FYV7 (rRNA-processing protein FYV7) in Saccharomyces cerevisiae

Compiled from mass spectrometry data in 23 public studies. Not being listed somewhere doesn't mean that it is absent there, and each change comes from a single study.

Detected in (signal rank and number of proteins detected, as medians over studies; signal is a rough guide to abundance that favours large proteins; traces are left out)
  cultured cells [rank 2000 of 3800 (19 studies, middle half 1600 to 2100)]

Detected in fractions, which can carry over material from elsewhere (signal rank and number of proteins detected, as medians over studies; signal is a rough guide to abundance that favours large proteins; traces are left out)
  cultured cells, 78,000 g pellet [rank 790 of 2800 (1 study)]

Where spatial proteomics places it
  nucleus [yeast cells]

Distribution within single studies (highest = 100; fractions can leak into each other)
  fractions of cultured cells: ER membranes, Rtn1 immunoisolation 100, crude membranes 72, whole 33, carbonate-washed membranes 25
  fractions of cultured cells: 78,000 g pellet 100, 24,000 g pellet 40, cytosol 19, 12,000 g pellet 15, down to 3,000 g pellet 12

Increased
  30 min recovery vs YPE growth, wild type [Saccharomyces cerevisiae cells]: 1.9x (n=3)
  2 h recovery vs YPE growth, wild type [Saccharomyces cerevisiae cells]: 2.2x (n=3)

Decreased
  tunicamycin (4 h) vs untreated [wild-type Saccharomyces cerevisiae cells grown in SCD medium]: 2.5x (n=4)
  nitrogen limitation (C/N 30) vs carbon limitation [Saccharomyces cerevisiae chemostat cultures at dilution rate 0.2 per hour]: 1.9x (n=2)
  nitrogen limitation (C/N 50) vs carbon limitation [Saccharomyces cerevisiae chemostat cultures at dilution rate 0.2 per hour]: 2.3x (n=2)
  Zeocin vs untreated, in wild-type cells [chromatin fraction of alpha-factor G1-arrested Saccharomyces cerevisiae cells]: 2.2x (n=3)
  8 mM DTT (2 h) vs untreated [whole-cell homogenate of Saccharomyces cerevisiae (strain SSY122) cells grown in SCD medium]: quantified only in untreated (n=3)
  2 ug/ml tunicamycin (3 h) vs untreated [whole-cell homogenate of Saccharomyces cerevisiae (strain SSY122) cells grown in SCD medium]: 2x (n=3)

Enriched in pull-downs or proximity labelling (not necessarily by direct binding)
  TurboID-V5-Rts3 vs NLS-TurboID-V5-Envy [streptavidin pull-downs from biotin-labelled Saccharomyces cerevisiae cells treated with rapamycin (200 ng/ml, 30 min)]: 2x (n=3)

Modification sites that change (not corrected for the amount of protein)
  S151 phosphorylation (Q12247): nitrogen starvation vs exponential growth, wild type [Saccharomyces cerevisiae wild-type cells grown in synthetic dextrose complete medium]: 1.7x higher (n=6)